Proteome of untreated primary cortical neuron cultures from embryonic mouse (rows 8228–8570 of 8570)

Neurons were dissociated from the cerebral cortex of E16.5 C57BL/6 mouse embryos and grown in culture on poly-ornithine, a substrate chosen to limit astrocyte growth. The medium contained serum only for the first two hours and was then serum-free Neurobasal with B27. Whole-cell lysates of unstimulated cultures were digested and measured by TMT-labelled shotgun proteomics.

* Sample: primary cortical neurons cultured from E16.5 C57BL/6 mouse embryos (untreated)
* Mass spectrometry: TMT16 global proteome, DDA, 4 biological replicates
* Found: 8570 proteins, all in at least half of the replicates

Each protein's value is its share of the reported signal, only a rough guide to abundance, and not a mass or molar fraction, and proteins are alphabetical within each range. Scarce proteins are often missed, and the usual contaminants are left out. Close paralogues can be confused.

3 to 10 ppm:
Arln [Q99M08]; As3mt [Q91WU5]; Bend5 [Q8C6D4]; Cdk20 [Q9JHU3]; Cnot6 [Q8K3P5]; Cox8a [Q64445]; Crhr1/Crhr2 [P35347]; Dbr1 [Q923B1]; Doc2b [P70169]; Elf2 [Q9JHC9]; Esrra [O08580]; Fbxw11 [Q5SRY7]; Gadd45g [Q9Z111]; Igsf11 [P0C673]; Ihh/Shh [P97812].
Jag1 [Q9QXX0]; Lrp12 [Q8BUJ9]; Mal2 [Q8BI08]; Mief2 [Q5NCS9]; Mmp24 [Q9R0S2]; Mrm2 [Q9CPY0]; Mvp [Q9EQK5]; Ncaph2 [Q8BSP2]; Pcdhb18 [Q91Y02]; Pcnx1 [Q9QYC1]; Pdlim2 [Q8R1G6]; Pid1 [Q3UBG2]; Pld2 [P97813]; Polr2i [P60898]; Ptger3 [P30557].
Ptpru [B1AUH1]; Small membrane A-kinase anchor protein (Q9CPS8); Uncharacterized protein C2orf72 homolog (Q9CYS6); Rsph3b/Rsph3a [Q9DA80]; Rwdd2a [Q9D9S3]; Sfmbt1 [Q9JMD1]; Shisa2 [Q8QZV2]; Syde2 [A0A0G2JEY9]; Tex52 [Q3TTI8]; Tmcc3 [Q8R310]; Trim8 [Q99PJ2]; Unc79 [Q0KK59]; Zfp397 [Q7TNK4].

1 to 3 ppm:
Abcg1 [Q64343]; Abi3bp [A0A338P6W9]; Abtb2 [Q7TQI7]; Adarb2 [Q9JI20]; Agbl4 [Q09LZ8]; Ankrd34c [Q8BLB8]; Ankrd55 [Q8BLD6]; Anks6 [Q6GQX6]; Ap4s1 [Q9WVL1]; Arhgap31 [A6X8Z5]; Arid5a [Q3U108]; Arl6ip6 [Q8BH07].
Armcx5 [Q3UZB0]; Asah2 [Q9JHE3]; Ash1l [Q99MY8]; Atp13a2 [Q9CTG6]; Brdt [Q91Y44]; Brinp3 [Q499E0]; Brpf3 [B2KF05]; Btbd1 [P58544]; Btbd9 [Q8C726]; Btrc [Q3ULA2]; C2cd3 [Q52KB6]; C2cd4b [Q80XU5].
Ca4 [Q64444]; Cacna1d [Q99246]; Cacna1h [O88427]; Camta2 [Q80Y50]; Ccdc106 [Q3ULM0]; Ccdc126 [Q8BIS8]; Ccdc86 [Q9JJ89]; Cdh22 [Q9WTP5]; Cdhr1 [Q8VHP6]; Cep295 [Q8BQ48]; Cep85l [A0A1W2P884]; Cers4 [Q9D6J1].
Cflar [O35732]; Chrna4 [O70174]; Chst15 [Q91XQ5]; Cir1 [Q9DA19]; Cisd3 [B1AR13]; Cldn12 [Q9ET43]; Cln3 [Q61124]; Cln5 [Q3UMW8]; Cpm [Q80V42]; Creg1 [O88668]; Crlf3 [Q9Z2L7]; Dchs2 [A0A0A6YW72].
Ddx49 [Q4FZF3]; Deaf1 [Q9Z1T5]; Dhx37 [Q6NZL1]; Dtx1 [Q61010]; Ebpl [Q9D0P0]; Echdc2 [Q3TLP5]; Eid1 [Q9DCR4]; Eif2ak2 [Q03963]; Elac1 [Q8VEB6]; Emp2 [O88662]; Eomes [O54839]; Epb41l4b [A2ALK6].
Esrrg/Esrrb [P62509]; Etv6 [P97360]; Fam135a [Q6NS59]; Fam167a [Q6P1G6]; Fam241a [Q9CZL2]; Fam83h [Q148V8]; Fbxl17 [Q9QZN1]; Flvcr1 [B2RXV4]; Fmn1 [Q05860]; Fxyd1 [Q9Z239]; Gas1 [Q01721]; Gemin7 [Q9CWY4].
Gfpt2 [Q9Z2Z9]; Gls2 [Q571F8]; Gpr153 [Q8K0Z9]; Gpr85/Gpr27 [P60894]; Gse1 [Q3U3C9]; Gtf3c6 [Q9D8P7]; Hace1 [Q3U0D9]; Hacl1 [Q9QXE0]; Haus6 [Q6NV99]; Hcfc2 [Q9D968]; Helb [Q6NVF4]; Hfm1 [D3Z4R1].
Hipk2 [Q9QZR5]; Hspb6 [Q5EBG6]; Hunk [O88866]; Icmt [Q9EQK7]; Ifngr1 [P15261]; Inppl1 [Q6P549]; Insyn2b [Q6GQV1]; Itga5 [P11688]; Kansl1l [Q5DTI6]; Kcnc3 [Q63959]; Kctd4 [Q9D7X1]; Kiaa0232 [Q80U59].
Klf5 [Q9Z0Z7]; Klhl7 [Q8BUL5]; Kmt2e [Q3UG20]; Lgals8 [Q9JL15]; Lhfpl4 [Q5U4E0]; Limd1 [Q9QXD8]; Lingo3 [Q6GQU6]; Lipg [Q9WVG5]; Lrrc1 [Q80VQ1]; Maml3 [D4QGC2]; Map3k3 [Q61084]; Marchf11 [Q8CBH7].
Mdm4 [O35618]; Mettl6 [Q8BVH9]; Mfsd8 [Q8BH31]; Mgat4f [G3XA12]; Mid1ip1 [Q9CQ20]; Mmp15 [O54732]; Mrnip [Q9D1F5]; Mxra7 [Q9CZH7]; Myo3a [Q8K3H5]; Ncoa6 [Q9JL19]; Ngrn [Q99KS2]; Nlrp5 [Q9R1M5].
Nme1 [P15532]; Npcd [F8VQB8]; Npr2 [Q6VVW5]; Nsl1 [Q8K305]; Nuak1 [Q641K5]; Nudt12 [Q9DCN1]; Nudt14 [Q9D142]; Olfml3 [Q8BK62]; Otud1 [Q9CUB6]; Ovca2 [Q9D7E3]; Pabpn1 [Q8CCS6]; Pbxip1 [Q3TVI8].
Pcdh18 [Q8VHR0]; Pcdha5 [Q91Y15]; Pcdhb15 [Q91Y04]; Pcdhga6 [Q91XY2]; Pde7b [Q9QXQ1]; Pdyn [O35417]; Phactr4 [Q501J7]; Phf12 [Q5SPL2]; Phkg2 [Q9DB30]; Phtf1 [Q9QZ09]; Plod1 [Q9R0E2]; Plpp3 [Q99JY8].
Plpp7 [Q91WB2]; Pnpla2 [Q8BJ56]; Pole4 [Q9CQ36]; Polr1b [P70700]; Pou6f1 [Q07916]; Ppp1r35 [Q9D8C8]; Prelp [Q9JK53]; Prkab1 [Q9R078]; Prr15 [Q9D1T5]; Uncharacterized protein CXorf38 homolog (Q8C5K5); Rapgef5 [Q8C0Q9]; Rhbdf1 [Q6PIX5].
Rimklb [Q80WS1]; Rnaseh1 [O70338]; Rnd2 [Q9QYM5]; Rnf113a1 [Q8R3P8]; Rnf128 [Q9D304]; Rnf149 [Q3U2C5]; Rnf168 [Q80XJ2]; Rnf217 [D3YYI7]; Rnf6 [Q9DBU5]; Rpf1 [Q7TND5]; Rpp14 [Q9CQH8]; Rtkn2 [Q14B46].
Ryr3 [A2AGL3]; Saysd1 [Q8K190]; Scarb1 [Q61009]; Selenon [D3Z2R5]; Sergef [Q80YD6]; Setd5 [Q5XJV7]; Sh3bp1 [P55194]; Shisal1 [Q0VBP7]; Shpk [Q9D5J6]; Slc12a4 [Q9JIS8]; Slc25a31 [Q3V132]; Slc26a2 [Q62273].
Slc7a6 [Q8BGK6]; Slc9a9 [Q8BZ00]; Snn [P61807]; Snurf [Q9WU12]; Spry3 [Q3UUD2]; Srrd [Q8K2M3]; Ssbp2 [Q9CYZ8]; St7l [Q8K4P7]; Steap2 [Q8BWB6]; Stum [Q0VBF8]; Stx11 [Q9D3G5]; Syce3/Dzip1 [B5KM66].
Tac1 [P41539]; Tbc1d8 [Q9Z1A9]; Tceal8 [Q9CZY2]; Tfeb [Q9R210]; Tmem127 [Q8BGP5]; Tmem131l [Q3U3D7]; Tmem132d [Q76HP3]; Tmem198 [Q8BG75]; TMEM229B [Q8BFQ2]; Tmem260 [Q8BMD6]; Tmem39b [Q810L4]; Tmt1a [A0A2R8VK72].
Tnfaip8 [Q921Z5]; Tpbgl [Q8C013]; Trim41 [Q5NCC3]; Trnau1ap [Q80VC6]; Tsc22d4 [Q9EQN3]; Tspyl2 [Q7TQI8]; Tsr3 [Q5HZH2]; Ttll11 [A4Q9F4]; U2af1l4 [Q8BGJ9]; Ufsp1 [Q9CZP0]; Utp25 [Q8BTT6]; Vstm2a [Q8R0A6].
Vwa5b2 [Q3UR50]; Wdfy2 [Q8BUB4]; Wdr25 [E9Q349]; Wrap53 [Q8VC51]; Wwtr1 [Q9EPK5]; Yaf2 [Q99LW6]; Zbtb33 [Q8BN78]; Zbtb37 [Q8C3U9]; Zcchc14 [Q8VIG0]; Zcchc7 [B1AX39]; Zfp169 [E9Q3R6]; Zfp248 [Q9CZ86].
Zfp407 [G3UVV3]; Zfp451 [Q8VCL4]; Zfp646 [Q6NV66]; Zfp715 [G3X9T1]; Zfp933 [Q6PEE4]; Zfp958 [F6R9A8]; Zmat4 [Q8BZ94]; Znf143 [O70230]; Znf451 [Q8C0P7]; Znf667 [Q2TL60].

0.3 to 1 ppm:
A2ml1 [Q3UU35]; Abhd2 [Q9QXM0]; Atad2 [Q8CDM1]; Atxn7l3b [Q3UD01]; Brwd1 [Q921C3]; Caprin2 [Q05A80]; Ccnl2 [Q9JJA7]; Cd34 [Q64314]; Chaf1b [Q9D0N7]; Chat [Q03059]; Cpne3 [Q8BT60]; Cspg4 [Q8VHY0]; Dab2 [P98078]; Ehbp1l1 [Q99MS7]; Fam110a [Q8R184]; Fbxl4 [Q8BH70]; Hddc3 [A0A0U1RQ53]; Kcnk2 [P97438]; Khk [A0A0J9YTU1]; Klf3 [Q60980]; Lage3 [Q9CR70]; Magel2 [Q9QZ04]; Mcph1 [Q7TT79].
Mmp28 [Q5SSG2]; Mtmr10 [Q7TPM9]; Nfkb2 [Q9WTK5]; Pgr [Q00175]; Pkib [Q04758]; Pnrc1 [Q3TWH3]; Pot1 [Q91WC1]; Ppl [Q9R269]; Prim1 [P20664]; Prkcq [Q02111]; Prr14l [E9Q7C4]; Prr5 [Q812A5]; Ptpn21 [Q62136]; Rab11fip1 [Q9D620]; Racgap1 [Q9WVM1]; Rassf1 [Q99MK9]; Rnf169 [E9Q7F2]; Sall3 [Q62255]; Scrt2 [Q8BTH6]; Shc2 [Q8BMC3]; Ski [Q60698]; Slc18a2 [Q8BRU6]; Slc7a2 [P18581].
Slco4c1 [Q8BGD4]; Stat2 [Q9WVL2]; Tjap1 [Q9DCD5]; Tmem240 [B2RWJ3]; Trim23 [Q8BGX0]; Trmt12 [Q8BG71]; Xpc [P51612]; Zfp729a [Q4QQP3]; Zfp941 [Q6NV92]; Znf329 [Q6GQR8]; Znf445 [Q8R2V3].

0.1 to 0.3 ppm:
Cables1 [Q9ESJ1]; Frem2 [Q6NVD0]; Tmem160 [Q9D938]; Zxdb [A2CE44].

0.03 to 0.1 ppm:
UPF0488 protein C8orf33 homolog (Q3U6N9).